Title: Tb927.11.11680 (2-oxoglutarate dehydrogenase E2 component, putative) in Trypanosoma brucei [Tb927.11.11680:mRNA-p1]

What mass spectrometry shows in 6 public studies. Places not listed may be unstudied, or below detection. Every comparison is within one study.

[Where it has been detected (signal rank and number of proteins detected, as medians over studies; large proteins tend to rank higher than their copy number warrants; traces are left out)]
- cultured cells  no. 110 of 3700 (4 studies, 90 to 230)
- bloodstream form  no. 440 of 3900 (1 study)

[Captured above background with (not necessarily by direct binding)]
- anti-GFP pull-downs from cryomilled Trypanosoma brucei cells | TbVPS23 pull-down vs untagged control pull-down | 2.6× (n=2)